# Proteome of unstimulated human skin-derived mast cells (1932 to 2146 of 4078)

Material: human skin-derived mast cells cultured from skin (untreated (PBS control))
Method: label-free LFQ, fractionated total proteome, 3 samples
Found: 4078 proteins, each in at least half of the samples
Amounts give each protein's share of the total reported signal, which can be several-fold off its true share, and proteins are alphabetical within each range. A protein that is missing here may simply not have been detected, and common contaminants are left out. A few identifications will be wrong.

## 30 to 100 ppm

| Gene name | Accession | Protein |
| --- | --- | --- |
| ABAT | P80404 | 4-aminobutyrate aminotransferase, mitochondrial |
| ACP2 | P11117 | Lysosomal acid phosphatase |
| AGL | P35573 | Glycogen debranching enzyme |
| ALDH3A2 | P51648 | Aldehyde dehydrogenase family 3 member A2 |
| APPL1 | Q9UKG1 | DCC-interacting protein 13-alpha |
| ARFGEF1 | Q9Y6D6 | Brefeldin A-inhibited guanine nucleotide-exchange protein 1 |
| ARID2 | Q68CP9 | AT-rich interactive domain-containing protein 2 |
| ARL1 | P40616 | ADP-ribosylation factor-like protein 1 |
| ARPC5L | Q9BPX5 | Actin-related protein 2/3 complex subunit 5-like protein |
| ARRB2 | P32121 | Beta-arrestin-2 |
| ATG7 | O95352 | Ubiquitin-like modifier-activating enzyme ATG7 |
| ATP6V1D | Q9Y5K8 | V-type proton ATPase subunit D |
| ATXN2L | Q8WWM7 | Ataxin-2-like protein |
| BACC1 | Q8IXM2 | BPTF-associated chromatin complex component 1 |
| BCAS2 | O75934 | Pre-mRNA-splicing factor SPF27 |
| BEGAIN | Q9BUH8 | Brain-enriched guanylate kinase-associated protein |
| BROX | Q5VW32 | BRO1 domain-containing protein BROX |
| CADPS | Q9ULU8 | Calcium-dependent secretion activator 1 |
| CCDC12 | Q8WUD4 | Coiled-coil domain-containing protein 12 |
| CCDC9 | Q9Y3X0 | Coiled-coil domain-containing protein 9 |
| CCS | O14618 | Copper chaperone for superoxide dismutase |
| CD33 | P20138 | Myeloid cell surface antigen CD33 |
| CKAP4 | Q07065 | Cytoskeleton-associated protein 4 |
| CMAS | Q8NFW8 | N-acylneuraminate cytidylyltransferase |
| CMPK2 | Q5EBM0 | UMP-CMP kinase 2, mitochondrial |
| COA3 | Q9Y2R0 | Cytochrome c oxidase assembly factor 3 homolog, mitochondrial |
| COBLL1 | Q53SF7 | Cordon-bleu protein-like 1 |
| COMMD2 | Q86X83 | COMM domain-containing protein 2 |
| COMMD6 | Q7Z4G1 | COMM domain-containing protein 6 |
| COQ6 | Q9Y2Z9 | Ubiquinone biosynthesis monooxygenase COQ6, mitochondrial |
| COX7C | P15954 | Cytochrome c oxidase subunit 7C, mitochondrial |
| CPQ | Q9Y646 | Carboxypeptidase Q |
| CRYZL1 | O95825 | Quinone oxidoreductase-like protein 1 |
| CSNK2B | P67870 | Casein kinase II subunit beta |
| CUTA | O60888 | Protein CutA |
| DHRS4 | Q9BTZ2 | Dehydrogenase/reductase SDR family member 4 |
| DPF2 | Q92785 | Zinc finger protein ubi-d4 |
| DYNC2H1 | Q8NCM8 | Cytoplasmic dynein 2 heavy chain 1 |
| EGLN1 | Q9GZT9 | Egl nine homolog 1 |
| EIF1AX/EIF1AY | P47813 | Eukaryotic translation initiation factor 1A, X-chromosomal |
| FDFT1 | P37268 | Squalene synthase |
| FLYWCH2/FLYWCH1 | Q96CP2 | FLYWCH family member 2 |
| FUCA2 | Q9BTY2 | Plasma alpha-L-fucosidase |
| GCLM | P48507 | Glutamate--cysteine ligase regulatory subunit |
| GFPT1 | Q06210 | Glutamine--fructose-6-phosphate aminotransferase [isomerizing] 1 |
| GPAT4 | Q86UL3 | Glycerol-3-phosphate acyltransferase 4 |
| GRK2 | P25098 | Beta-adrenergic receptor kinase 1 |
| GUK1 | Q16774 | Guanylate kinase |
| HAT1 | O14929 | Histone acetyltransferase type B catalytic subunit |
| ILVBL | A1L0T0 | 2-hydroxyacyl-CoA lyase 2 |
| IRAG2 | Q12912 | Inositol 1,4,5-triphosphate receptor associated 2 |
| IRAK4 | Q9NWZ3 | Interleukin-1 receptor-associated kinase 4 |
| ISOC1 | Q96CN7 | Isochorismatase domain-containing protein 1 |
| KPNA6 | O60684 | Importin subunit alpha-7 |
| LANCL1 | O43813 | Glutathione S-transferase LANCL1 |
| LCMT1 | Q9UIC8 | Leucine carboxyl methyltransferase 1 |
| LDAH | Q9H6V9 | Lipid droplet-associated hydrolase |
| LIMD1 | Q9UGP4 | LIM domain-containing protein 1 |
| LRMDA | Q9H2I8 | Leucine-rich melanocyte differentiation-associated protein |
| LRSAM1 | Q6UWE0 | E3 ubiquitin-protein ligase LRSAM1 |
| LSM6 | P62312 | U6 snRNA-associated Sm-like protein LSm6 |
| LXN | Q9BS40 | Latexin |
| MCM5 | P33992 | DNA replication licensing factor MCM5 |
| MRPS15 | P82914 | Small ribosomal subunit protein uS15m |
| MT-ATP8 | P03928 | ATP synthase F(0) complex subunit 8 |
| MTOR | P42345 | Serine/threonine-protein kinase mTOR |
| MYH3 | P11055 | Myosin-3 |
| MYO9B | M0R300 | Myosin IXB |
| NAPRT | Q6XQN6 | Nicotinate phosphoribosyltransferase |
| NBEA | Q8NFP9 | Neurobeachin |
| NDUFB4 | O95168 | NADH dehydrogenase [ubiquinone] 1 beta subcomplex subunit 4 |
| NOSIP | Q9Y314 | Nitric oxide synthase-interacting protein |
| NUP107 | P57740 | Nuclear pore complex protein Nup107 |
| NUP54 | Q7Z3B4 | Nucleoporin p54 |
| PAF1 | Q8N7H5 | RNA polymerase II-associated factor 1 homolog |
| PALLD | Q8WX93 | Palladin |
| PBDC1 | Q9BVG4 | Protein PBDC1 |
| PBRM1 | Q86U86 | Protein polybromo-1 |
| PCNT | O95613 | Pericentrin |
| PDE6D | O43924 | Retinal rod rhodopsin-sensitive cGMP 3',5'-cyclic phosphodiesterase subunit delta |
| PI4KA | P42356 | Phosphatidylinositol 4-kinase alpha |
| PIK3C2A | O00443 | Phosphatidylinositol 4-phosphate 3-kinase C2 domain-containing subunit alpha |
| PITPNA | Q00169 | Phosphatidylinositol transfer protein alpha isoform |
| PLSCR1 | O15162 | Phospholipid scramblase 1 |
| POLDIP3 | Q9BY77 | Polymerase delta-interacting protein 3 |
| POLR1C | O15160 | DNA-directed RNA polymerases I and III subunit RPAC1 |
| PPIF | P30405 | Peptidyl-prolyl cis-trans isomerase F, mitochondrial |
| PPP1R2/PPP1R2B | P41236 | Protein phosphatase inhibitor 2 |
| PRCP | P42785 | Lysosomal Pro-X carboxypeptidase |
| PREP | P48147 | Prolyl endopeptidase |
| PRPF3 | O43395 | U4/U6 small nuclear ribonucleoprotein Prp3 |
| PRPF31 | Q8WWY3 | U4/U6 small nuclear ribonucleoprotein Prp31 |
| PSME3 | P61289 | Proteasome activator complex subunit 3 |
| RAB18 | Q9NP72 | Ras-related protein Rab-18 |
| RAB8B | Q92930 | Ras-related protein Rab-8B |
| RAE1 | P78406 | mRNA export factor RAE1 |
| RASSF2 | P50749 | Ras association domain-containing protein 2 |
| RBM12 | Q9NTZ6 | RNA-binding protein 12 |
| REL | Q04864 | Proto-oncogene c-Rel |
| RHEB | C9J931 | Ras homolog, mTORC1 binding |
| RIC8A | Q9NPQ8 | Chaperone Ric-8A |
| RPS23 | P62266 | Small ribosomal subunit protein uS12 |
| RPS28 | P62857 | Small ribosomal subunit protein eS28 |
| RRAGB | Q5VZM2 | Ras-related GTP-binding protein B |
| SAMSN1 | Q9NSI8 | SAM domain-containing protein SAMSN-1 |
| SCAMP3 | O14828 | Secretory carrier-associated membrane protein 3 |
| SF3B5 | Q9BWJ5 | Splicing factor 3B subunit 5 |
| SIRPA/SIRPB1 | P78324 | Tyrosine-protein phosphatase non-receptor type substrate 1 |
| SLC25A13 | Q9UJS0 | Electrogenic aspartate/glutamate antiporter SLC25A13, mitochondrial |
| SLC9A1 | P19634 | Sodium/hydrogen exchanger 1 |
| SLMAP | Q14BN4 | Sarcolemmal membrane-associated protein |
| SNAP29 | O95721 | Synaptosomal-associated protein 29 |
| SNRPC | P09234 | U1 small nuclear ribonucleoprotein C |
| SPTLC1 | O15269 | Serine palmitoyltransferase 1 |
| SRM | P19623 | Spermidine synthase |
| SRRM2 | Q9UQ35 | Serine/arginine repetitive matrix protein 2 |
| SSH3 | Q8TE77 | Protein phosphatase Slingshot homolog 3 |
| SSR4 | P51571 | Translocon-associated protein subunit delta |
| STAG2 | Q8N3U4 | Cohesin subunit SA-2 |
| STXBP1 | P61764 | Syntaxin-binding protein 1 |
| SUPT5H | O00267 | Transcription elongation factor SPT5 |
| SURF4 | O15260 | Surfeit locus protein 4 |
| TBL3 | Q12788 | Transducin beta-like protein 3 |
| TESC | Q96BS2 | Calcineurin B homologous protein 3 |
| TIAM1 | Q13009 | Rho guanine nucleotide exchange factor TIAM1 |
| TNIP1 | Q15025 | TNFAIP3-interacting protein 1 |
| TRAF3IP3 | Q9Y228 | TRAF3-interacting JNK-activating modulator |
| TRIM65 | Q6PJ69 | E3 ubiquitin-protein ligase TRIM65 |
| TRNT1 | Q96Q11 | CCA tRNA nucleotidyltransferase 1, mitochondrial |
| TTN | Q8WZ42 | Titin |
| TXNIP | Q9H3M7 | Thioredoxin-interacting protein |
| UGDH | O60701 | UDP-glucose 6-dehydrogenase |
| UMAD1 | C9J7I0 | UBAP1-MVB12-associated (UMA)-domain containing protein 1 |
| VAV2 | P52735 | Guanine nucleotide exchange factor VAV2 |
| VPS26C | O14972 | Vacuolar protein sorting-associated protein 26C |
| VPS35L | Q7Z3J2 | VPS35 endosomal protein-sorting factor-like |
| VTI1B | Q9UEU0 | Vesicle transport through interaction with t-SNAREs homolog 1B |
| WASHC5 | Q12768 | WASH complex subunit 5 |
| WDR37 | Q9Y2I8 | WD repeat-containing protein 37 |
| WTAP | Q15007 | Pre-mRNA-splicing regulator WTAP |
| XRN2 | Q9H0D6 | 5'-3' exoribonuclease 2 |
| ZNF512 | Q96ME7 | Zinc finger protein 512 |
| ZNF638 | Q14966 | Zinc finger protein 638 |
| ZPR1 | O75312 | Zinc finger protein ZPR1 |

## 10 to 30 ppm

| Gene name | Accession | Protein |
| --- | --- | --- |
| AHCTF1 | Q8WYP5 | Protein ELYS |
| ALCAM | Q13740 | CD166 antigen |
| AQR | O60306 | RNA helicase aquarius |
| BAG5 | Q9UL15 | BAG family molecular chaperone regulator 5 |
| CDC73 | Q6P1J9 | Parafibromin |
| CHERP | Q8IWX8 | Calcium homeostasis endoplasmic reticulum protein |
| COPG2 | Q9UBF2 | Coatomer subunit gamma-2 |
| DNAJC5 | Q9H3Z4 | DnaJ homolog subfamily C member 5 |
| EXOC6B | Q9Y2D4 | Exocyst complex component 6B |
| FAHD1 | Q6P587 | Oxaloacetate tautomerase FAHD1, mitochondrial |
| GCDH | Q92947 | Glutaryl-CoA dehydrogenase, mitochondrial |
| HECTD4 | Q9Y4D8 | Probable E3 ubiquitin-protein ligase HECTD4 |
| HERC4 | Q5GLZ8 | Probable E3 ubiquitin-protein ligase HERC4 |
| HMGN3 | Q15651 | High mobility group nucleosome-binding domain-containing protein 3 |
| IKZF1 | Q13422 | DNA-binding protein Ikaros |
| ISCU | Q9H1K1 | Iron-sulfur cluster assembly enzyme ISCU |
| LBR | Q14739 | Delta(14)-sterol reductase LBR |
| LGALS8 | O00214 | Galectin-8 |
| LHPP | Q9H008 | Phospholysine phosphohistidine inorganic pyrophosphate phosphatase |
| LSM14A | Q8ND56 | Protein LSM14 homolog A |
| MAGED2 | Q9UNF1 | Melanoma-associated antigen D2 |
| MIEN1 | Q9BRT3 | Migration and invasion enhancer 1 |
| MRPL41 | Q8IXM3 | Large ribosomal subunit protein mL41 |
| MYG1 | Q9HB07 | MYG1 exonuclease |
| MYO1C | O00159 | Unconventional myosin-Ic |
| NACC1 | Q96RE7 | Nucleus accumbens-associated protein 1 |
| NCEH1 | Q6PIU2 | Neutral cholesterol ester hydrolase 1 |
| NDRG1 | Q92597 | Protein NDRG1 |
| NDUFA7 | O95182 | NADH dehydrogenase [ubiquinone] 1 alpha subcomplex subunit 7 |
| NDUFAF4 | Q9P032 | NADH dehydrogenase [ubiquinone] 1 alpha subcomplex assembly factor 4 |
| NDUFB3 | O43676 | NADH dehydrogenase [ubiquinone] 1 beta subcomplex subunit 3 |
| NDUFS3 | O75489 | NADH dehydrogenase [ubiquinone] iron-sulfur protein 3, mitochondrial |
| NDUFS7 | O75251 | NADH dehydrogenase [ubiquinone] iron-sulfur protein 7, mitochondrial |
| NEK9 | Q8TD19 | Serine/threonine-protein kinase Nek9 |
| NEMF | O60524 | Ribosome quality control complex subunit NEMF |
| NSDHL | Q15738 | Sterol-4-alpha-carboxylate 3-dehydrogenase, decarboxylating |
| NXF1 | Q9UBU9 | Nuclear RNA export factor 1 |
| PAPSS2 | O95340 | Bifunctional 3'-phosphoadenosine 5'-phosphosulfate synthase 2 |
| PARVG | Q9HBI0 | Gamma-parvin |
| PEX19 | P40855 | Peroxisomal biogenesis factor 19 |
| PGRMC1 | O00264 | Membrane-associated progesterone receptor component 1 |
| PHPT1 | Q9NRX4 | 14 kDa phosphohistidine phosphatase |
| PIGBOS1 | A0A0B4J2F0 | Protein PIGBOS1 |
| PIK3R1 | P27986 | Phosphatidylinositol 3-kinase regulatory subunit alpha |
| PLRG1 | O43660 | Pleiotropic regulator 1 |
| PNKP | Q96T60 | Bifunctional polynucleotide phosphatase/kinase |
| POLR2E | P19388 | DNA-directed RNA polymerases I, II, and III subunit RPABC1 |
| POR | P16435 | NADPH--cytochrome P450 reductase |
| PPIL1 | Q9Y3C6 | Peptidyl-prolyl cis-trans isomerase-like 1 |
| PPP6R3 | Q5H9R7 | Serine/threonine-protein phosphatase 6 regulatory subunit 3 |
| PRMT5 | O14744 | Protein arginine N-methyltransferase 5 |
| PRPSAP2 | O60256 | Phosphoribosyl pyrophosphate synthase-associated protein 2 |
| PSMD10 | O75832 | 26S proteasome non-ATPase regulatory subunit 10 |
| PTBP3 | O95758 | Polypyrimidine tract-binding protein 3 |
| PTCD3 | Q96EY7 | Small ribosomal subunit protein mS39 |
| PYM1 | Q9BRP8 | Partner of Y14 and mago |
| RABEP2 | Q9H5N1 | Rab GTPase-binding effector protein 2 |
| RRP1 | P56182 | Ribosomal RNA processing protein 1 homolog A |
| SARS2 | Q9NP81 | Serine--tRNA ligase, mitochondrial |
| SEC61B | P60468 | Protein transport protein Sec61 subunit beta |
| SH3BP1 | Q9Y3L3 | SH3 domain-binding protein 1 |
| SLAIN2 | Q9P270 | SLAIN motif-containing protein 2 |
| SNRNP40 | Q96DI7 | U5 small nuclear ribonucleoprotein 40 kDa protein |
| STRN3 | Q13033 | Striatin-3 |
| STX5 | Q13190 | Syntaxin-5 |
| TIA1 | P31483 | Cytotoxic granule associated RNA binding protein TIA1 |
| TOM1 | O60784 | Target of Myb1 membrane trafficking protein |
| TTYH3 | Q9C0H2 | Protein tweety homolog 3 |
| UBE2L6 | O14933 | Ubiquitin/ISG15-conjugating enzyme E2 L6 |
| WASF2 | Q9Y6W5 | Actin-binding protein WASF2 |
| ZMAT2 | Q96NC0 | Zinc finger matrin-type protein 2 |